**fabA bifunctional 3-hydroxydecanoyl-ACP dehydratase/trans-2-decenoyl-ACP isomerase, Vibrio parahaemolyticus**

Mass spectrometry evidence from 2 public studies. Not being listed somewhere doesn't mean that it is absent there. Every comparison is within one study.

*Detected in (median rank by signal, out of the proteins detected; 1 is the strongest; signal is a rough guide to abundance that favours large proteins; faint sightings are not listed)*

biofilm: no. 440 of 1600 (1 study)
cultured cells: no. 560 of 2200 (1 study)

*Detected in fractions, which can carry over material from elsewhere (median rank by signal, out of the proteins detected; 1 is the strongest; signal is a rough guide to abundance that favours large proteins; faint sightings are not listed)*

cultured cells, culture medium: no. 220 of 1200 (1 study)